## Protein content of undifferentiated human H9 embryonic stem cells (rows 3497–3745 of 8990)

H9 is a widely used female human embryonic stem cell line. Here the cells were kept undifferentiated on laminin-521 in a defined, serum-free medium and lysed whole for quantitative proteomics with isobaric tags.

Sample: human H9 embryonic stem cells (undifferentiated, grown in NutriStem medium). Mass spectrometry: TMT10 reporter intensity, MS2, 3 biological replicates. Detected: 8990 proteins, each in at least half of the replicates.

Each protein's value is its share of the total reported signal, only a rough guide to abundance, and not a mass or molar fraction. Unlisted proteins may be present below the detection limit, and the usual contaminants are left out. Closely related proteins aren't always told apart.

| gene name | accession | description | abundance (ppm) |
| --- | --- | --- | --- |
| GNAI3 | P08754 | Guanine nucleotide-binding protein G(i) subunit alpha-3 | 70 |
| EML2 | O95834 | Echinoderm microtubule-associated protein-like 2 | 70 |
| INPP4A | Q96PE3 | Inositol polyphosphate-4-phosphatase type I A | 70 |
| RLF | Q13129 | Zinc finger protein Rlf | 70 |
| CDC42BPA | Q5VT25 | Serine/threonine-protein kinase MRCK alpha | 70 |
| RMDN1 | Q96DB5 | Regulator of microtubule dynamics protein 1 | 70 |
| ARHGEF16 | Q5VV41 | Rho guanine nucleotide exchange factor 16 | 70 |
| NUBP2 | Q9Y5Y2 | Cytosolic Fe-S cluster assembly factor NUBP2 | 70 |
| LPCAT3 | Q6P1A2 | Lysophospholipid acyltransferase 5 | 70 |
| BTF3L4 | Q96K17 | Transcription factor BTF3 homolog 4 | 70 |
| BRAP | J3KNN7 | BRCA1-associated protein | 70 |
| CCDC137 | Q6PK04 | Coiled-coil domain-containing protein 137 | 70 |
| MAVS | Q7Z434 | Mitochondrial antiviral-signaling protein | 70 |
| EDC3 | Q96F86 | Enhancer of mRNA-decapping protein 3 | 70 |
| FAU | P62861 | Ubiquitin-like FUBI-ribosomal protein eS30 fusion protein | 70 |
| CD9 | P21926 | CD9 antigen | 70 |
| TCF7L2 | Q9NQB0 | Transcription factor 7-like 2 | 70 |
| TNPO2 | O14787 | Transportin-2 | 69 |
| GGCX | P38435 | Vitamin K-dependent gamma-carboxylase | 69 |
| PPP2R5E | Q16537 | Serine/threonine-protein phosphatase 2A 56 kDa regulatory subunit epsilon isoform | 69 |
| EARS2 | Q5JPH6 | Nondiscriminating glutamyl-tRNA synthetase EARS2, mitochondrial | 69 |
| TTC4 | O95801 | Tetratricopeptide repeat protein 4 | 69 |
| C19orf53 | Q9UNZ5 | Leydig cell tumor 10 kDa protein homolog | 69 |
| BPHL | Q86WA6 | Serine hydrolase BPHL | 69 |
| CORO1A | P31146 | Coronin-1A | 69 |
| IRF3 | Q14653 | Interferon regulatory factor 3 | 69 |
| TGS1 | Q96RS0 | Trimethylguanosine synthase | 69 |
| ABT1 | Q9ULW3 | Activator of basal transcription 1 | 69 |
| CPNE1 | Q99829 | Copine-1 | 69 |
| MRPS7 | Q9Y2R9 | Small ribosomal subunit protein uS7m | 69 |
| DIP2A | Q14689 | Disco-interacting protein 2 homolog A | 69 |
| RPP40 | O75818 | Ribonuclease P protein subunit p40 | 69 |
| NELFE | P18615 | Negative elongation factor E | 69 |
| GET4 | Q7L5D6 | Golgi to ER traffic protein 4 homolog | 69 |
| SH2D4A | Q9H788 | SH2 domain-containing protein 4A | 69 |
| NMRAL1 | Q9HBL8 | NmrA-like family domain-containing protein 1 | 69 |
| GUSB | P08236 | Beta-glucuronidase | 69 |
| VEZT | Q9HBM0 | Vezatin | 69 |
| ERAL1 | O75616 | GTPase Era, mitochondrial | 69 |
| MPHOSPH6 | Q99547 | M-phase phosphoprotein 6 | 69 |
| LYN | P07948 | Tyrosine-protein kinase Lyn | 69 |
| NPC1 | O15118 | NPC intracellular cholesterol transporter 1 | 69 |
| STX4 | Q12846 | Syntaxin-4 | 69 |
| SIPA1L3 | O60292 | Signal-induced proliferation-associated 1-like protein 3 | 69 |
| GCLM | P48507 | Glutamate--cysteine ligase regulatory subunit | 69 |
| MRPL48 | Q96GC5 | Large ribosomal subunit protein mL48 | 69 |
| RIMOC1 | A6NDU8 | RAB7A-interacting MON1-CCZ1 complex subunit 1 | 69 |
| LDLR | P01130 | Low-density lipoprotein receptor | 69 |
| PRPF18 | Q99633 | Pre-mRNA-splicing factor 18 | 69 |
| SRCAP | Q6ZRS2 | Helicase SRCAP | 68 |
| CTSB | P07858 | Cathepsin B | 68 |
| STOML2 | Q9UJZ1 | Stomatin-like protein 2, mitochondrial | 68 |
| DENND10/DENND10P1 | Q8TCE6 | DENN domain-containing protein 10 | 68 |
| OSGEP | Q9NPF4 | tRNA N6-adenosine threonylcarbamoyltransferase | 68 |
| CRYBG1 | Q9Y4K1 | Beta/gamma crystallin domain-containing protein 1 | 68 |
| AFF4 | Q9UHB7 | AF4/FMR2 family member 4 | 68 |
| RPRD1A | Q96P16 | Regulation of nuclear pre-mRNA domain-containing protein 1A | 68 |
| CAPN7 | Q9Y6W3 | Calpain-7 | 68 |
| ISCU | Q9H1K1 | Iron-sulfur cluster assembly enzyme ISCU | 68 |
| OCIAD1 | Q9NX40 | OCIA domain-containing protein 1 | 68 |
| ORC4 | O43929 | Origin recognition complex subunit 4 | 68 |
| SERPINB8 | P50452 | Serpin B8 | 68 |
| MRPS35 | P82673 | Small ribosomal subunit protein mS35 | 68 |
| SMG6 | Q86US8 | Telomerase-binding protein EST1A | 68 |
| PUM2 | Q8TB72 | Pumilio homolog 2 | 68 |
| SNRPF | P62306 | Small nuclear ribonucleoprotein F | 68 |
| NIT1 | Q86X76 | Deaminated glutathione amidase | 68 |
| GSTK1 | Q9Y2Q3 | Glutathione S-transferase kappa 1 | 68 |
| YJU2 | Q9BW85 | Splicing factor YJU2 | 68 |
| GSTCD | Q8NEC7 | Glutathione S-transferase C-terminal domain-containing protein | 68 |
| ITGA1 | P56199 | Integrin alpha-1 | 68 |
| ANKZF1 | Q9H8Y5 | tRNA endonuclease ANKZF1 | 68 |
| C9orf78 | Q9NZ63 | Splicing factor C9orf78 | 68 |
| SHPRH | Q149N8 | E3 ubiquitin-protein ligase SHPRH | 68 |
| MOSPD2 | Q8NHP6 | Motile sperm domain-containing protein 2 | 68 |
| CTNNAL1 | Q9UBT7 | Alpha-catulin | 68 |
| RAB4A | P20338 | Ras-related protein Rab-4A | 68 |
| TIMM23/TIMM23B | O14925 | Mitochondrial import inner membrane translocase subunit Tim23 | 68 |
| STAT2 | P52630 | Signal transducer and activator of transcription 2 | 68 |
| MED12 | Q93074 | Mediator of RNA polymerase II transcription subunit 12 | 68 |
| C5orf22 | Q49AR2 | UPF0489 protein C5orf22 | 68 |
| GLUL | P15104 | Glutamine synthetase | 68 |
| NDUFS8 | O00217 | NADH dehydrogenase [ubiquinone] iron-sulfur protein 8, mitochondrial | 68 |
| RAB21 | Q9UL25 | Ras-related protein Rab-21 | 68 |
| ADI1 | Q9BV57 | Acireductone dioxygenase | 68 |
| DCK | P27707 | Deoxycytidine kinase | 68 |
| TRAPPC2L | Q9UL33 | Trafficking protein particle complex subunit 2-like protein | 68 |
| SELENON | Q9NZV5 | Selenoprotein N | 68 |
| BCL9L | Q86UU0 | B-cell CLL/lymphoma 9-like protein | 68 |
| QSOX2 | Q6ZRP7 | Sulfhydryl oxidase 2 | 68 |
| RSU1 | Q15404 | Ras suppressor protein 1 | 67 |
| LIMCH1 | Q9UPQ0 | LIM and calponin homology domains-containing protein 1 | 67 |
| HEBP1 | Q9NRV9 | Heme-binding protein 1 | 67 |
| TRIM56 | Q9BRZ2 | E3 ubiquitin-protein ligase TRIM56 | 67 |
| VPS50 | Q96JG6 | Syndetin | 67 |
| CDK16 | Q00536 | Cyclin-dependent kinase 16 | 67 |
| GOLPH3L | Q9H4A5 | Golgi phosphoprotein 3-like | 67 |
| RABEP2 | Q9H5N1 | Rab GTPase-binding effector protein 2 | 67 |
| ABI2 | Q9NYB9 | Abl interactor 2 | 67 |
| ASAH1 | Q13510 | Acid ceramidase | 67 |
| EHD3 | Q9NZN3 | EH domain-containing protein 3 | 67 |
| TIPRL | O75663 | TIP41-like protein | 67 |
| ZMYM1 | Q5SVZ6 | Zinc finger MYM-type protein 1 | 67 |
| ANKRD35 | Q8N283 | Ankyrin repeat domain-containing protein 35 | 67 |
| BSDC1 | Q9NW68 | BSD domain-containing protein 1 | 67 |
| NOA1 | Q8NC60 | Nitric oxide-associated protein 1 | 67 |
| DAG1 | Q14118 | Dystroglycan 1 | 67 |
| MAPK7 | Q13164 | Mitogen-activated protein kinase 7 | 67 |
| BLTP3B | A0JNW5 | Bridge-like lipid transfer protein family member 3B | 67 |
| HOOK2 | Q96ED9 | Protein Hook homolog 2 | 67 |
| SMG8 | Q8ND04 | Nonsense-mediated mRNA decay factor SMG8 | 67 |
| MPHOSPH8 | Q99549 | M-phase phosphoprotein 8 | 67 |
| CLPP | Q16740 | ATP-dependent Clp protease proteolytic subunit, mitochondrial | 67 |
| MID1IP1 | Q9NPA3 | Mid1-interacting protein 1 | 67 |
| IFT140 | Q96RY7 | Intraflagellar transport protein 140 homolog | 67 |
| MAGED4 | Q96JG8 | Melanoma-associated antigen D4 | 67 |
| DNASE2 | O00115 | Deoxyribonuclease-2-alpha | 67 |
| EXOSC6 | Q5RKV6 | Exosome complex component MTR3 | 67 |
| CENPH | Q9H3R5 | Centromere protein H | 67 |
| ABHD16A | O95870 | Phosphatidylserine lipase ABHD16A | 67 |
| PLEKHA7 | Q6IQ23 | Pleckstrin homology domain-containing family A member 7 | 67 |
| DAB2IP | Q5VWQ8 | Disabled homolog 2-interacting protein | 67 |
| PPP1R8 | Q12972 | Nuclear inhibitor of protein phosphatase 1 | 67 |
| FKBP9 | O95302 | Peptidyl-prolyl cis-trans isomerase FKBP9 | 67 |
| NOP9 | Q86U38 | Nucleolar protein 9 | 67 |
| UBE2R2 | Q712K3 | Ubiquitin-conjugating enzyme E2 R2 | 67 |
| BRAT1 | Q6PJG6 | Integrator complex assembly factor BRAT1 | 66 |
| GYG2 | O15488 | Glycogenin-2 | 66 |
| RIPK2 | O43353 | Receptor-interacting serine/threonine-protein kinase 2 | 66 |
| VPS11 | Q9H270 | Vacuolar protein sorting-associated protein 11 homolog | 66 |
| SNRNP27 | Q8WVK2 | U4/U6.U5 small nuclear ribonucleoprotein 27 kDa protein | 66 |
| DNA2 | P51530 | DNA replication ATP-dependent helicase/nuclease DNA2 | 66 |
| PEX1 | O43933 | Peroxisomal ATPase PEX1 | 66 |
| REXO4 | Q9GZR2 | RNA exonuclease 4 | 66 |
| PDXK | O00764 | Pyridoxal kinase | 66 |
| INTS2 | Q9H0H0 | Integrator complex subunit 2 | 66 |
| MCM3AP | O60318 | Germinal-center associated nuclear protein | 66 |
| CDK5RAP2 | Q96SN8 | CDK5 regulatory subunit-associated protein 2 | 66 |
| WIPI2 | Q9Y4P8 | WD repeat domain phosphoinositide-interacting protein 2 | 66 |
| LZTFL1 | Q9NQ48 | Leucine zipper transcription factor-like protein 1 | 66 |
| CANT1 | Q8WVQ1 | Soluble calcium-activated nucleotidase 1 | 66 |
| IFT122 | Q9HBG6 | Intraflagellar transport protein 122 homolog | 66 |
| WNK2 | Q9Y3S1 | Serine/threonine-protein kinase WNK2 | 66 |
| FGFR1 | P11362 | Fibroblast growth factor receptor 1 | 66 |
| WASH3P/WASH2P/WASHC1 | C4AMC7 | Putative WAS protein family homolog 3 | 66 |
| RASAL2 | Q9UJF2 | Ras GTPase-activating protein nGAP | 66 |
| STON2 | Q8WXE9 | Stonin-2 | 66 |
| ARMC8 | Q8IUR7 | Armadillo repeat-containing protein 8 | 66 |
| GTF3C5 | Q9Y5Q8 | General transcription factor 3C polypeptide 5 | 66 |
| KIF7 | Q2M1P5 | Kinesin-like protein KIF7 | 66 |
| PLOD2 | O00469 | Procollagen-lysine,2-oxoglutarate 5-dioxygenase 2 | 66 |
| SPTY2D1 | Q68D10 | Protein SPT2 homolog | 66 |
| CCNH | P51946 | Cyclin-H | 66 |
| PTPRG | P23470 | Receptor-type tyrosine-protein phosphatase gamma | 66 |
| BACC1 | Q8IXM2 | BPTF-associated chromatin complex component 1 | 66 |
| NUMBL | Q9Y6R0 | Numb-like protein | 66 |
| PIP4K2A | P48426 | Phosphatidylinositol 5-phosphate 4-kinase type-2 alpha | 66 |
| PRKRIP1 | Q9H875 | PRKR-interacting protein 1 | 65 |
| NPM3 | O75607 | Nucleoplasmin-3 | 65 |
| TMED9 | Q9BVK6 | Transmembrane emp24 domain-containing protein 9 | 65 |
| POM121C | A8CG34 | Nuclear envelope pore membrane protein POM 121C | 65 |
| SNCA | P37840 | Alpha-synuclein | 65 |
| NDUFA4 | O00483 | Cytochrome c oxidase subunit NDUFA4 | 65 |
| PPP6R2 | O75170 | Serine/threonine-protein phosphatase 6 regulatory subunit 2 | 65 |
| MRPL53 | Q96EL3 | Large ribosomal subunit protein mL53 | 65 |
| SPARC | P09486 | SPARC | 65 |
| ACSS2 | Q9NR19 | Acetyl-coenzyme A synthetase, cytoplasmic | 65 |
| IPO8 | O15397 | Importin-8 | 65 |
| CCDC50 | Q8IVM0 | Coiled-coil domain-containing protein 50 | 65 |
| PHLDB2 | Q86SQ0 | Pleckstrin homology-like domain family B member 2 | 65 |
| MAPK8 | P45983 | Mitogen-activated protein kinase 8 | 65 |
| WDR35 | Q9P2L0 | WD repeat-containing protein 35 | 65 |
| SUN1 | O94901 | SUN domain-containing protein 1 | 65 |
| RPL7L1 | Q6DKI1 | Ribosomal protein uL30-like | 65 |
| ACTR10 | Q9NZ32 | Actin-related protein 10 | 65 |
| NUDT16L1 | Q9BRJ7 | Tudor-interacting repair regulator protein | 65 |
| FAM120B | Q96EK7 | Constitutive coactivator of peroxisome proliferator-activated receptor gamma | 65 |
| ACBD6 | Q9BR61 | Acyl-CoA-binding domain-containing protein 6 | 65 |
| SSR4 | P51571 | Translocon-associated protein subunit delta | 65 |
| HMGA2 | P52926 | High mobility group protein HMGI-C | 65 |
| PYCARD | Q9ULZ3 | Apoptosis-associated speck-like protein containing a CARD | 65 |
| VPS28 | Q9UK41 | Vacuolar protein sorting-associated protein 28 homolog | 65 |
| PRC1 | O43663 | Protein regulator of cytokinesis 1 | 65 |
| KIF13A | Q9H1H9 | Kinesin-like protein KIF13A | 65 |
| FRA10AC1 | Q70Z53 | Protein FRA10AC1 | 64 |
| LGALS3 | P17931 | Galectin-3 | 64 |
| ATP5MK | Q96IX5 | ATP synthase F(0) complex subunit k, mitochondrial | 64 |
| GPX7 | Q96SL4 | Glutathione peroxidase 7 | 64 |
| NRBF2 | Q96F24 | Nuclear receptor-binding factor 2 | 64 |
| HARS2 | P49590 | Histidine--tRNA ligase, mitochondrial | 64 |
| COPS7B | Q9H9Q2 | COP9 signalosome complex subunit 7b | 64 |
| INTS13 | Q9NVM9 | Integrator complex subunit 13 | 64 |
| CWF19L2 | Q2TBE0 | CWF19-like protein 2 | 64 |
| ATG3 | Q9NT62 | Ubiquitin-like-conjugating enzyme ATG3 | 64 |
| CDH11 | P55287 | Cadherin-11 | 64 |
| AMPH | P49418 | Amphiphysin | 64 |
| UCKL1 | Q9NWZ5 | Uridine-cytidine kinase-like 1 | 64 |
| RBFOX2 | O43251 | RNA binding protein fox-1 homolog 2 | 64 |
| TOR1AIP2 | Q8NFQ8 | Torsin-1A-interacting protein 2 | 64 |
| ITM2C | Q9NQX7 | Integral membrane protein 2C | 64 |
| VPS8 | Q8N3P4 | Vacuolar protein sorting-associated protein 8 homolog | 64 |
| FKBP2 | P26885 | Peptidyl-prolyl cis-trans isomerase FKBP2 | 64 |
| RBM8A | Q9Y5S9 | RNA-binding protein 8A | 64 |
| ASRGL1 | Q7L266 | Isoaspartyl peptidase/L-asparaginase | 64 |
| COG6 | Q9Y2V7 | Conserved oligomeric Golgi complex subunit 6 | 64 |
| RPA3 | P35244 | Replication protein A 14 kDa subunit | 64 |
| ZDHHC13 | Q8IUH4 | Palmitoyltransferase ZDHHC13 | 64 |
| LRRC41 | Q15345 | Leucine-rich repeat-containing protein 41 | 64 |
| CCDC22 | O60826 | Coiled-coil domain-containing protein 22 | 64 |
| ETHE1 | O95571 | Persulfide dioxygenase ETHE1, mitochondrial | 64 |
| RABL3 | Q5HYI8 | Rab-like protein 3 | 64 |
| UQCC1 | Q9NVA1 | Ubiquinol-cytochrome c reductase complex assembly factor 1 | 64 |
| AAR2 | Q9Y312 | Protein AAR2 homolog | 64 |
| SERPINE1 | P05121 | Plasminogen activator inhibitor 1 | 64 |
| ATXN7L3B | Q96GX2 | Ataxin-7-like protein 3B | 64 |
| GLA | P06280 | Alpha-galactosidase A | 64 |
| PCYT2 | Q99447 | Ethanolamine-phosphate cytidylyltransferase | 64 |
| NOC4L | Q9BVI4 | Nucleolar complex protein 4 homolog | 64 |
| WBP2 | Q969T9 | WW domain-binding protein 2 | 64 |
| PPP2R3A | Q06190 | Serine/threonine-protein phosphatase 2A regulatory subunit B'' subunit alpha | 64 |
| NDUFB9 | Q9Y6M9 | NADH dehydrogenase [ubiquinone] 1 beta subcomplex subunit 9 | 64 |
| TRAFD1 | O14545 | TRAF-type zinc finger domain-containing protein 1 | 64 |
| ATG2B | Q96BY7 | Autophagy-related protein 2 homolog B | 64 |
| PSRC1 | Q6PGN9 | Proline/serine-rich coiled-coil protein 1 | 64 |
| IFT74 | Q96LB3 | Intraflagellar transport protein 74 homolog | 64 |
| KDM4B | O94953 | Lysine-specific demethylase 4B | 64 |
| KIAA1671 | Q9BY89 | Uncharacterized protein KIAA1671 | 63 |
| NFS1 | Q9Y697 | Cysteine desulfurase | 63 |
| GID8 | Q9NWU2 | Glucose-induced degradation protein 8 homolog | 63 |
| GOLPH3 | Q9H4A6 | Golgi phosphoprotein 3 | 63 |
| SNAPC4 | Q5SXM2 | snRNA-activating protein complex subunit 4 | 63 |
| ZNF330 | Q9Y3S2 | Zinc finger protein 330 | 63 |
| ITPA | Q9BY32 | Inosine triphosphate pyrophosphatase | 63 |
| ISOC1 | Q96CN7 | Isochorismatase domain-containing protein 1 | 63 |
| DUS2 | Q9NX74 | tRNA-dihydrouridine(20) synthase [NAD(P)+]-like | 63 |
| SH3D19 | Q5HYK7 | SH3 domain-containing protein 19 | 63 |
| CCNK | O75909 | Cyclin-K | 63 |
| TIMM8B | Q9Y5J9 | Mitochondrial import inner membrane translocase subunit Tim8 B | 63 |
| SREBF2 | Q12772 | Sterol regulatory element-binding protein 2 | 63 |
| MGMT | P16455 | Methylated-DNA--protein-cysteine methyltransferase | 63 |
| NEO1 | Q92859 | Neogenin | 63 |
| ATP6AP1 | Q15904 | V-type proton ATPase subunit S1 | 63 |
| USP16 | Q9Y5T5 | Ubiquitin carboxyl-terminal hydrolase 16 | 63 |
| RALGAPA1 | Q6GYQ0 | Ral GTPase-activating protein subunit alpha-1 | 63 |
| PRXL2A | Q9BRX8 | Peroxiredoxin-like 2A | 63 |
| COASY | Q13057 | Bifunctional coenzyme A synthase | 63 |
| GREB1L | Q9C091 | GREB1-like protein | 63 |
| ERGIC3 | Q9Y282 | Endoplasmic reticulum-Golgi intermediate compartment protein 3 | 63 |
| ASPM | Q8IZT6 | Abnormal spindle-like microcephaly-associated protein | 63 |